# Homo sapiens CYP2W1 (Cytochrome P450 2W1)

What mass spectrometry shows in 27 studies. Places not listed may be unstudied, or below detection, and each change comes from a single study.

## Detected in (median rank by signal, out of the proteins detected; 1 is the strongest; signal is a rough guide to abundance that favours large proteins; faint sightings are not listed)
- colorectal tumor [#1400 of 8000 (2 studies, 83 to 2700)]
- amnion [#730 of 2100 (1 study)]
- C3A cells [#1400 of 3400 (1 study)]
- HepAD38 cells [#2100 of 4400 (1 study)]
- GP2d cells [#2700 of 6700 (1 study)]
- HepG2 cells [#2800 of 7200 (15 studies, middle half 2100 to 3300)]
- pancreatic duct-like organoids [#2900 of 4200 (1 study)]
- Caco-2 cells (Homo sapiens with Severe acute respiratory syndrome coronavirus 2) [#3500 of 5200 (1 study)]

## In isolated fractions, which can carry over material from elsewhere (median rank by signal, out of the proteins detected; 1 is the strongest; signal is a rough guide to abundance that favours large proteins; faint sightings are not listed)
- Caco-2 cells, membranes [#680 of 2600 (1 study)]

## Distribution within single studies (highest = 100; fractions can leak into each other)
- Caco-2 cells membranes 100
- HepG2 cells 100

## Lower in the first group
- 3D culture vs 2D culture — human C3A hepatocellular carcinoma cells — 2.7-fold (n=3)
- TNFa-mix vs untreated — human Caco-2 cells — 2.1-fold (n=6)
- SW620 vs SW480 cells — human SW620 colorectal adenocarcinoma cells vs human SW480 colorectal adenocarcinoma cells — 1.4-fold (n=3)

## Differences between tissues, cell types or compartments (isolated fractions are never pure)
- HepG2 cells vs PH5CH hepatocytes — Homo sapiens — quantified only in HepG2 (n=3)